== Putative secreted protein (V5HBI1), Ixodes ricinus ==

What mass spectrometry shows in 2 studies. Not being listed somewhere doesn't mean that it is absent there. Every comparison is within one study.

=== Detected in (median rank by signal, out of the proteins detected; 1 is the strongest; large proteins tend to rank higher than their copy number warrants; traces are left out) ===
- midgut | rank 230 of 930 (2 studies)

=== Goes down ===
- 3 days of feeding vs unfed, in midgut of adult female Ixodes ricinus ticks: quantified only in Unfed (n=3)
- 5 days of feeding vs unfed, in midgut of adult female Ixodes ricinus ticks: quantified only in Unfed (n=3)
- 11 days after detachment vs unfed, in midgut of adult female Ixodes ricinus ticks: 1.8-fold (n=3)